Title: rplI, Large ribosomal subunit protein bL9 in Helicobacter pylori [Q9ZLW3]

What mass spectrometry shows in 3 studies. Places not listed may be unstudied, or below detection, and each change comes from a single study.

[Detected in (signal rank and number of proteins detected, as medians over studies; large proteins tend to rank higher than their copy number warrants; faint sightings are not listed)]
• cultured cells  #71 of 1100 (3 studies, 57 to 170)

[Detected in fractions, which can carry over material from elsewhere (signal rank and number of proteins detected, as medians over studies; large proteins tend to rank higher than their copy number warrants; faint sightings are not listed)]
• cultured cells, shaving supernatant  #65 of 800 (1 study)

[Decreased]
• shaving supernatant of live Helicobacter pylori strain J99 cells | trypsin shaving vs no trypsin, 10 min, unfixed cells | 1.7× (n=4)
• shaving supernatant of live Helicobacter pylori strain J99 cells | trypsin shaving vs no trypsin, 20 min, unfixed cells | 1.8× (n=4)
• shaving supernatant of live Helicobacter pylori strain J99 cells | trypsin shaving vs no trypsin, 30 min, unfixed cells | 1.9× (n=4)